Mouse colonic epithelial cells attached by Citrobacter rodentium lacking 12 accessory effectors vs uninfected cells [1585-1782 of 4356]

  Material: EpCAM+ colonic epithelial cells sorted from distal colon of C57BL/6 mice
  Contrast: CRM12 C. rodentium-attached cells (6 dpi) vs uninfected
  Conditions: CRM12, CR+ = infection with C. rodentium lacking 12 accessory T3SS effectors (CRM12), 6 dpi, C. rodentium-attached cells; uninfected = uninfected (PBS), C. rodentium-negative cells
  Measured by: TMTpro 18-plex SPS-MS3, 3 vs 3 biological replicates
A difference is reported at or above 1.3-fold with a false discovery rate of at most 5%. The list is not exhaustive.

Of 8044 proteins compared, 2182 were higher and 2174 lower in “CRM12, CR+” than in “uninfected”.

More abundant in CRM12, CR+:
gene	accession	description	organism	fold	consistent_replicates	q
ROD_13291	D2TGS9	Putative phosphatase	Citrobacter rodentium	3.3-fold	3/3	0.001
gabD	D2TNE2	Succinate-semialdehyde dehydrogenase	Citrobacter rodentium	3.3-fold	3/3	0.0002
Pcsk9	Q80W65	Proprotein convertase subtilisin/kexin type 9	Mus musculus	3.2-fold	3/3	0.0006
Pglyrp1	O88593	Peptidoglycan recognition protein 1	Mus musculus	3.2-fold	3/3	0.0002
ROD_23041	D2TRK5	GTP-binding protein	Citrobacter rodentium	3.2-fold	3/3	0.001
sthA	D2TTI8	Soluble pyridine nucleotide transhydrogenase	Citrobacter rodentium	3.2-fold	3/3	0.0008
Nfkbiz	Q9EST8	NF-kappa-B inhibitor zeta	Mus musculus	3.2-fold	3/3	9e-05
cirA	D2TRI4	Colicin I TonB-dependent receptor	Citrobacter rodentium	3.2-fold	3/3	0.0002
rsuA	D2TS96	Pseudouridine synthase	Citrobacter rodentium	3.2-fold	3/3	0.0005
topA	D2TL39	DNA topoisomerase 1	Citrobacter rodentium	3.2-fold	3/3	0.002
ROD_17331	D2TL43	Putative short chain dehydrogenase	Citrobacter rodentium	3.2-fold	3/3	0.002
ROD_27941	D2THV4	Putative aminotransferase	Citrobacter rodentium	3.2-fold	3/3	0.002
clpP	D2TLR3	ATP-dependent Clp protease proteolytic subunit	Citrobacter rodentium	3.2-fold	3/3	0.0009
tamA	D2TN56	Translocation and assembly module subunit TamA	Citrobacter rodentium	3.2-fold	3/3	0.002
ROD_09521	D2TRE2	Thioredoxin reductase	Citrobacter rodentium	3.2-fold	3/3	0.0002
amiA	D2TT79	N-acetylmuramoyl-L-alanine amidase	Citrobacter rodentium	3.2-fold	3/3	0.0006
wzzE	D2TH60	ECA polysaccharide chain length modulation protein	Citrobacter rodentium	3.2-fold	3/3	0.002
nuoA	D2TH27	NADH-quinone oxidoreductase subunit A	Citrobacter rodentium	3.2-fold	3/3	0.004
mukB	D2TS60	Chromosome partition protein MukB	Citrobacter rodentium	3.2-fold	3/3	0.0002
ROD_06201	D2TMQ0	ERF1_3 domain-containing protein	Citrobacter rodentium	3.2-fold	3/3	0.001
murC	D2TGM8	UDP-N-acetylmuramate--L-alanine ligase	Citrobacter rodentium	3.2-fold	2/2	0.02
ompW	D2TL59	Outer membrane protein W	Citrobacter rodentium	3.2-fold	3/3	0.0003
pdxY	D2THK0	Pyridoxal kinase PdxY	Citrobacter rodentium	3.2-fold	3/3	0.0004
phoA	D2TKW7	Alkaline phosphatase	Citrobacter rodentium	3.2-fold	3/3	0.0001
entE	D2TMN3	Enterobactin synthetase component E	Citrobacter rodentium	3.2-fold	3/3	0.0005
murI	D2TTI3	Glutamate racemase	Citrobacter rodentium	3.1-fold	3/3	0.003
pheA	D2TUL3	Bifunctional chorismate mutase/prephenate dehydratase	Citrobacter rodentium	3.1-fold	3/3	0.0004
aroB	D2TLP9	3-dehydroquinate synthase	Citrobacter rodentium	3.1-fold	3/3	0.002
ROD_12931	D2TUK2	Putative NAD(P)H nitroreductase	Citrobacter rodentium	3.1-fold	3/3	0.001
Myadm	O35682	Myeloid-associated differentiation marker	Mus musculus	3.1-fold	3/3	0.0003
ftsY	D2TKU0	Signal recognition particle receptor FtsY	Citrobacter rodentium	3.1-fold	3/3	0.001
ROD_12341	D2TUE4	Four-helix bundle copper-binding protein	Citrobacter rodentium	3.1-fold	3/3	0.0004
sseA	D2TTE7	Sulfurtransferase	Citrobacter rodentium	3.1-fold	3/3	0.001
Clec2h	Q8C1T8	C-type lectin domain family 2 member H	Mus musculus	3.1-fold	3/3	9e-05
Bst2	Q8R2Q8	Bone marrow stromal antigen 2	Mus musculus	3.1-fold	3/3	0.0008
kdpB	D2TNK7	Potassium-transporting ATPase ATP-binding subunit	Citrobacter rodentium	3.1-fold	3/3	0.0005
B4galt6	Q9WVK5	Beta-1,4-galactosyltransferase 6	Mus musculus	3.1-fold	3/3	7e-05
Zdhhc15	Q8BGJ0	Palmitoyltransferase ZDHHC15	Mus musculus	3.1-fold	3/3	6e-05
gor	D2TKN4	Glutathione reductase	Citrobacter rodentium	3.1-fold	3/3	0.0007
Gcnt4	E9Q649	Beta-1,3-galactosyl-O-glycosyl-glycoprotein beta-1,6-N-acetylglucosaminyltransferase 4	Mus musculus	3.1-fold	3/3	0.0005
tyrA	D2TUM5	T-protein	Citrobacter rodentium	3.1-fold	3/3	0.003
argA	D2TIN8	Amino-acid acetyltransferase	Citrobacter rodentium	3.1-fold	3/3	0.002
dapE	D2TTA6	Succinyl-diaminopimelate desuccinylase	Citrobacter rodentium	3-fold	3/3	0.001
leuC	D2TGG4	3-isopropylmalate dehydratase large subunit	Citrobacter rodentium	3-fold	3/3	0.001
Cd177	Q8R2S8	CD177 antigen	Mus musculus	3-fold	3/3	4e-05
tolQ	D2TPD9	Tol-Pal system protein TolQ	Citrobacter rodentium	3-fold	3/3	0.0004
Iigp1	Q9QZ85	Interferon-inducible GTPase 1	Mus musculus	3-fold	3/3	0.002
Steap4	Q923B6	Metalloreductase STEAP4	Mus musculus	3-fold	3/3	0.0003
ROD_34261	D2TPV4	site-specific DNA-methyltransferase (adenine-specific)	Citrobacter rodentium	3-fold	3/3	0.005
entB	D2TMN4	isochorismatase	Citrobacter rodentium	3-fold	3/3	0.0002
znuC	D2TMU7	Zinc import ATP-binding protein	Citrobacter rodentium	3-fold	3/3	0.0008
aroA	D2TS45	3-phosphoshikimate 1-carboxyvinyltransferase	Citrobacter rodentium	3-fold	3/3	0.0006
moaB	D2TPJ1	Molybdenum cofactor biosynthesis protein B	Citrobacter rodentium	3-fold	3/3	0.006
Lss	Q8BLN5	Lanosterol synthase	Mus musculus	3-fold	3/3	3e-05
rraA	D2TU55	Regulator of ribonuclease activity A	Citrobacter rodentium	3-fold	3/3	0.002
Tac1	P41539	Protachykinin-1	Mus musculus	3-fold	3/3	0.0002
ROD_49511	D2TSR9	CopG family transcriptional regulator	Citrobacter rodentium	3-fold	3/3	0.0001
ROD_35981	D2TRP8	Putative adenylate cyclase	Citrobacter rodentium	3-fold	3/3	0.0002
ffh	D2TUN4	Signal recognition particle protein	Citrobacter rodentium	3-fold	3/3	0.0005
ROD_01981	D2TI81	YaeQ family protein	Citrobacter rodentium	3-fold	3/3	0.0007
ruvA	D2TMV1	Holliday junction ATP-dependent DNA helicase RuvA	Citrobacter rodentium	3-fold	3/3	0.0005
udp	D2TV02	Uridine phosphorylase	Citrobacter rodentium	3-fold	3/3	0.001
mrcB	D2TI37	Penicillin-binding protein 1B	Citrobacter rodentium	3-fold	3/3	0.007
fnr	D2TK88	Fumarate and nitrate reduction regulatory protein	Citrobacter rodentium	3-fold	3/3	0.0008
raiA	D2TUL2	Ribosome-associated inhibitor A	Citrobacter rodentium	3-fold	3/3	0.0003
Mcub	Q810S1	Calcium uniporter regulatory subunit MCUb, mitochondrial	Mus musculus	3-fold	3/3	0.0005
ROD_21711	D2TQI8	Glycosyl transferase	Citrobacter rodentium	3-fold	3/3	0.0004
fmt	D2TNA0	Methionyl-tRNA formyltransferase	Citrobacter rodentium	3-fold	3/3	0.001
mukF	D2TS58	Chromosome partition protein MukF	Citrobacter rodentium	3-fold	3/3	0.002
Apoc1	P34928	Apolipoprotein C-I	Mus musculus	2.9-fold	3/3	0.004
Pigp	Q9JHG1	Phosphatidylinositol N-acetylglucosaminyltransferase subunit P	Mus musculus	2.9-fold	3/3	0.0006
Neurl3	Q8CJC5	E3 ubiquitin-protein ligase NEURL3	Mus musculus	2.9-fold	3/3	0.0001
uspF	D2TMQ1	Universal stress protein f	Citrobacter rodentium	2.9-fold	3/3	0.0005
speB	D2TTL9	Agmatinase	Citrobacter rodentium	2.9-fold	3/3	0.0003
macA	D2TR77	Macrolide-specific efflux protein	Citrobacter rodentium	2.9-fold	3/3	0.0003
Lpo	Q5SW46	Lactoperoxidase	Mus musculus	2.9-fold	3/3	0.0001
phoB	D2TKY2	Phosphate regulon transcriptional regulatory protein PhoB	Citrobacter rodentium	2.9-fold	3/3	0.0004
pyrH	D2TI58	Uridylate kinase	Citrobacter rodentium	2.9-fold	3/3	0.002
deoC	D2TRZ0	Deoxyribose-phosphate aldolase	Citrobacter rodentium	2.9-fold	3/3	0.0006
fdoH	D2TUA3	Formate dehydrogenase iron-sulfur subunit	Citrobacter rodentium	2.9-fold	3/3	0.0007
nrdR	D2TL00	Transcriptional repressor NrdR	Citrobacter rodentium	2.9-fold	2/2	0.004
msrA	D2TN55	Peptide methionine sulfoxide reductase MsrA	Citrobacter rodentium	2.9-fold	2/2	0.02
mnmC	D2THP8	tRNA 5-methylaminomethyl-2-thiouridine biosynthesis bifunctional protein MnmC	Citrobacter rodentium	2.9-fold	3/3	0.001
Ak4	Q9WUR9	Adenylate kinase 4, mitochondrial	Mus musculus	2.9-fold	3/3	0.0002
dnaE	D2TI71	DNA polymerase III subunit alpha	Citrobacter rodentium	2.9-fold	3/3	0.001
gcvT	D2TS11	Aminomethyltransferase	Citrobacter rodentium	2.9-fold	3/3	0.001
prfC	D2TRY2	Peptide chain release factor 3	Citrobacter rodentium	2.9-fold	3/3	0.0007
polA	D2TUX7	DNA polymerase I	Citrobacter rodentium	2.9-fold	3/3	0.0004
Scd2	P13011	Stearoyl-CoA desaturase 2	Mus musculus	2.8-fold	3/3	0.0001
Kiaa1671	Q8BRV5	Uncharacterized protein KIAA1671	Mus musculus	2.8-fold	3/3	0.0001
Ldlr	P35951	Low-density lipoprotein receptor	Mus musculus	2.8-fold	3/3	4e-05
ROD_22441	D2TRE8	ABC transporter, substrate-binding protein	Citrobacter rodentium	2.8-fold	3/3	0.002
Nos2	P29477	Nitric oxide synthase, inducible	Mus musculus	2.8-fold	3/3	0.0001
ygfZ	D2TS16	tRNA-modifying protein YgfZ	Citrobacter rodentium	2.8-fold	3/3	0.0006
glmM	D2TPA7	Phosphoglucosamine mutase	Citrobacter rodentium	2.8-fold	3/3	0.001
Dmbt1	Q60997	Scavenger receptor cysteine-rich domain-containing protein DMBT1	Mus musculus	2.8-fold	3/3	6e-05
mglB	D2TRH8	D-galactose/methyl-galactoside binding periplasmic protein MglB	Citrobacter rodentium	2.8-fold	3/3	0.005
ROD_p1521	D2TV70	Molecular chaperone GroEL	Citrobacter rodentium	2.8-fold	3/3	0.003
iaaA	D2TQE4	Putative L-asparaginase	Citrobacter rodentium	2.8-fold	3/3	0.002

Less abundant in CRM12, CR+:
symbol	protein_id	protein_name	fold	consistent_replicates	q
Cpt1a	P97742	Carnitine O-palmitoyltransferase 1, liver isoform	1.8-fold	3/3	0.0002
Ppp2r5e	Q61151	Serine/threonine-protein phosphatase 2A 56 kDa regulatory subunit epsilon isoform	1.8-fold	3/3	0.0004
Hagh	Q99KB8	Hydroxyacylglutathione hydrolase, mitochondrial	1.8-fold	3/3	0.0002
Msrb2	Q78J03	Methionine-R-sulfoxide reductase B2, mitochondrial	1.8-fold	3/3	0.001
Mbnl2	Q8C181	Muscleblind-like protein 2	1.8-fold	3/3	0.0003
Ptpa	P58389	Serine/threonine-protein phosphatase 2A activator	1.8-fold	3/3	0.0004
Dennd10	Q9D8N2	DENN domain-containing protein 10	1.8-fold	3/3	0.0009
Tdrd7	Q8K1H1	Tudor domain-containing protein 7	1.8-fold	3/3	0.0002
Otc	P11725	Ornithine transcarbamylase, mitochondrial	1.8-fold	3/3	0.0001
Reep6	Q9JM62	Receptor expression-enhancing protein 6	1.8-fold	3/3	0.007
Chlsn	Q9CXL3	Cholesin	1.8-fold	3/3	0.0006
Card19	Q9D1I2	Caspase recruitment domain-containing protein 19	1.8-fold	3/3	0.0004
Capn2	O08529	Calpain-2 catalytic subunit	1.8-fold	3/3	0.0002
Nipsnap2	O55126	Protein NipSnap homolog 2	1.8-fold	3/3	0.0001
Hscb	Q8K3A0	Iron-sulfur cluster co-chaperone protein HscB	1.8-fold	3/3	0.0001
Vps51	Q3UVL4	Vacuolar protein sorting-associated protein 51 homolog	1.8-fold	3/3	0.0002
Casp8	O89110	Caspase-8	1.8-fold	3/3	0.0001
Ush1c	Q9ES64	Harmonin	1.8-fold	3/3	0.0001
Wnt5a	P22725	Protein Wnt-5a	1.8-fold	3/3	0.005
Eif2ak4	Q9QZ05	eIF-2-alpha kinase GCN2	1.8-fold	3/3	0.0003
Acat2	Q8CAY6	Acetyl-CoA acetyltransferase, cytosolic	1.8-fold	3/3	0.001
Ablim2	Q8BL65	Actin-binding LIM protein 2	1.8-fold	3/3	0.0004
Eif4b	Q8BGD9	Eukaryotic translation initiation factor 4B	1.8-fold	3/3	0.0002
Pccb	Q99MN9	Propionyl-CoA carboxylase beta chain, mitochondrial	1.8-fold	3/3	0.0001
Vil1	Q62468	Villin-1	1.8-fold	3/3	0.0005
Cand1	Q6ZQ38	Cullin-associated NEDD8-dissociated protein 1	1.8-fold	3/3	0.0002
Camk2d	Q6PHZ2	Calcium/calmodulin-dependent protein kinase type II subunit delta	1.8-fold	3/3	0.0001
H2-Aa	P14434	H-2 class II histocompatibility antigen, A-B alpha chain	1.8-fold	3/3	0.003
Plbd1	Q8VCI0	Phospholipase B-like 1	1.8-fold	3/3	0.0003
Mtmr9	Q9Z2D0	Myotubularin-related protein 9	1.8-fold	3/3	0.0006
S100a10	P08207	Protein S100-A10	1.8-fold	3/3	0.001
Plekhg3	Q4VAC9	Pleckstrin homology domain-containing family G member 3	1.8-fold	3/3	0.0001
Ak3	Q9WTP7	GTP:AMP phosphotransferase AK3, mitochondrial	1.8-fold	3/3	0.0002
Cacul1	Q8R0X2	CDK2-associated and cullin domain-containing protein 1	1.8-fold	3/3	0.001
D8Ertd738e	Q8R1F0	Leydig cell tumor 10 kDa protein homolog	1.8-fold	3/3	0.0007
Ybx1	P62960	Y-box-binding protein 1	1.8-fold	3/3	0.0003
Ufd1	P70362	Ubiquitin recognition factor in ER-associated degradation protein 1	1.8-fold	3/3	0.0001
Llgl1	Q80Y17	Lethal(2) giant larvae protein homolog 1	1.8-fold	3/3	0.0005
Ica1	P97411	Islet cell autoantigen 1	1.8-fold	3/3	0.0002
Cftr	P26361	Cystic fibrosis transmembrane conductance regulator	1.8-fold	3/3	0.0006
Tars1	Q9D0R2	Threonine--tRNA ligase 1, cytoplasmic	1.8-fold	3/3	0.0004
Commd9	Q8K2Q0	COMM domain-containing protein 9	1.8-fold	3/3	0.0003
Tbc1d7	Q9D0K0	TBC1 domain family member 7	1.8-fold	3/3	0.007
Herc4	Q6PAV2	Probable E3 ubiquitin-protein ligase HERC4	1.8-fold	3/3	0.0001
Scpep1	Q920A5	Retinoid-inducible serine carboxypeptidase	1.8-fold	3/3	0.0003
Ociad2	Q9D8W7	OCIA domain-containing protein 2	1.8-fold	3/3	0.0001
Eml3	Q8VC03	Echinoderm microtubule-associated protein-like 3	1.8-fold	3/3	0.0006
Vipas39	Q8BGQ1	Spermatogenesis-defective protein 39 homolog	1.8-fold	3/3	0.0002
Dbi	P31786	Acyl-CoA-binding protein	1.8-fold	3/3	0.003
Abcb6	Q9DC29	ATP-binding cassette sub-family B member 6	1.8-fold	3/3	0.0002
Armc1	Q9D7A8	Armadillo repeat-containing protein 1	1.8-fold	3/3	0.0004
Fermt1	P59113	Fermitin family homolog 1	1.8-fold	3/3	0.0002
Pepd	Q11136	Xaa-Pro dipeptidase	1.8-fold	3/3	0.002
Ywhah	P68510	14-3-3 protein eta	1.8-fold	3/3	0.0001
Mib1	Q80SY4	E3 ubiquitin-protein ligase MIB1	1.8-fold	3/3	0.0002
Mapk1	P63085	Mitogen-activated protein kinase 1	1.8-fold	3/3	0.0004
Prdx5	P99029	Peroxiredoxin-5, mitochondrial	1.8-fold	3/3	0.0007
Serpinb1a	Q9D154	Leukocyte elastase inhibitor A	1.8-fold	3/3	0.0002
Unc119	Q9Z2R6	Protein unc-119 homolog A	1.8-fold	3/3	0.02
Osbpl1a	Q91XL9	Oxysterol-binding protein-related protein 1	1.8-fold	3/3	0.0004
Ift22	Q9DAI2	Intraflagellar transport protein 22 homolog	1.8-fold	3/3	0.002
Pomp	Q9CQT5	Proteasome maturation protein	1.8-fold	3/3	0.002
Clca1	Q9D7Z6	Calcium-activated chloride channel regulator 1	1.8-fold	3/3	0.0004
Nrbp2	Q91V36	Nuclear receptor-binding protein 2	1.8-fold	3/3	0.02
Usp15	Q8R5H1	Ubiquitin carboxyl-terminal hydrolase 15	1.8-fold	3/3	0.0002
Ppm1a	P49443	Protein phosphatase 1A	1.8-fold	3/3	0.0001
Commd1	Q8K4M5	COMM domain-containing protein 1	1.8-fold	3/3	0.0009
Rab17	P35292	Ras-related protein Rab-17	1.8-fold	3/3	0.0002
Rnf14	Q9JI90	E3 ubiquitin-protein ligase RNF14	1.8-fold	3/3	0.0004
Smad2	Q62432	Mothers against decapentaplegic homolog 2	1.8-fold	3/3	0.001
Tmco4	Q91WU4	Transmembrane and coiled-coil domain-containing protein 4	1.8-fold	3/3	0.02
Xrcc6	P23475	X-ray repair cross-complementing protein 6	1.8-fold	3/3	0.0005
Sae1	Q9R1T2	SUMO-activating enzyme subunit 1	1.8-fold	3/3	0.0001
Gnpda1	O88958	Glucosamine-6-phosphate deaminase 1	1.8-fold	3/3	0.0004
Anks4b	Q8K3X6	Ankyrin repeat and SAM domain-containing protein 4B	1.8-fold	3/3	0.0001
Crat	P47934	Carnitine O-acetyltransferase	1.8-fold	3/3	0.0001
Hnrnpf	Q9Z2X1	Heterogeneous nuclear ribonucleoprotein F	1.8-fold	3/3	0.0002
Slc5a6	Q5U4D8	Sodium-dependent multivitamin transporter	1.8-fold	3/3	0.003
Sars1	P26638	Serine--tRNA ligase, cytoplasmic	1.8-fold	3/3	0.0003
Cox16	Q9CR63	Cytochrome c oxidase assembly protein COX16 homolog, mitochondrial	1.8-fold	3/3	0.001
Zc3h12a	Q5D1E7	Endoribonuclease ZC3H12A	1.8-fold	3/3	0.003
Nsfl1c	Q9CZ44	NSFL1 cofactor p47	1.8-fold	3/3	0.0003
Fchsd2	Q3USJ8	F-BAR and double SH3 domains protein 2	1.8-fold	3/3	0.0002
Tmem143	Q8VD26	Transmembrane protein 143	1.8-fold	3/3	0.0005
Braf	P28028	Serine/threonine-protein kinase B-raf	1.8-fold	3/3	0.002
Mtfr1l	Q9CWE0	Mitochondrial fission regulator 1-like	1.8-fold	3/3	0.0005
Commd4	Q9CQ02	COMM domain-containing protein 4	1.8-fold	3/3	0.01
Ccndbp1	Q3TVC7	Cyclin-D1-binding protein 1	1.8-fold	3/3	0.01
Fadd	Q61160	FAS-associated death domain protein	1.8-fold	3/3	0.003
Fcgrt	Q61559	IgG receptor FcRn large subunit p51	1.8-fold	3/3	0.002
Sh3glb2	Q8R3V5	Endophilin-B2	1.8-fold	3/3	0.0002
Rbm33	Q9CXK9	RNA-binding protein 33	1.8-fold	3/3	0.001
Mthfs	Q9D110	5-formyltetrahydrofolate cyclo-ligase	1.8-fold	3/3	0.0001
Cdk16	Q04735	Cyclin-dependent kinase 16	1.8-fold	3/3	0.001
Xpo7	Q9EPK7	Exportin-7	1.8-fold	3/3	0.0003
Tsc1	Q9EP53	Hamartin	1.8-fold	3/3	0.0006
Ppp1r14d	Q7TT52	Protein phosphatase 1 regulatory subunit 14D	1.8-fold	3/3	0.0004
Kif21b	Q9QXL1	Kinesin-like protein KIF21B	1.8-fold	3/3	0.003
Aldh3b2	E9Q3E1	Aldehyde dehydrogenase family 3 member B2	1.8-fold	3/3	0.0003